## Danio rerio rpl4 – Ribosomal protein L4 [Q7ZW95]

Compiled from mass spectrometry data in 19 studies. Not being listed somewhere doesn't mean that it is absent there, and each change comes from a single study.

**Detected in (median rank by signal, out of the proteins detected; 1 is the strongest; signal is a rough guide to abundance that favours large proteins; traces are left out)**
- larva [#64 of 1300 (1 study)]
- liver [#120 of 3000 (2 studies, 44 to 200)]
- PAC2 cells [#190 of 6400 (1 study)]
- larval trunk [#180 of 5700 (1 study)]
- endothelial cells [#160 of 2000 (1 study)]
- sperm [#360 of 4700 (1 study)]
- testis [#180 of 1100 (1 study)]
- gut [#130 of 480 (1 study)]
- ventricle [#440 of 5000 (1 study)]
- embryo [#250 of 1500 (3 studies, 87 to 300)]
- telencephalon [#180 of 700 (1 study)]
- atrium [#500 of 5300 (1 study)]
- medulla oblongata [#270 of 580 (1 study)]
- heart atrium [#350 of 830 (1 study)]
- gastrointestinal tract [#670 of 1700 (1 study)]
- eye [#670 of 1700 (2 studies, 310 to 1000)]
- tectum and habenula [#470 of 720 (1 study)]
- heart [#790 of 1200 (1 study)]

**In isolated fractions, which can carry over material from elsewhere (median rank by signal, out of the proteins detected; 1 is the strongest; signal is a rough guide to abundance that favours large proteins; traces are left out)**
- lens, cortex [#320 of 1600 (1 study)]

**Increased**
- bbs1 knockout vs wild type [whole eyes of adult zebrafish]: 1.9-fold (n=4)

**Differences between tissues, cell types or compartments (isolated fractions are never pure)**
- lens nucleus vs lens cortex [lens of adult wild-type AB zebrafish]: 1.7-fold lower (n=3)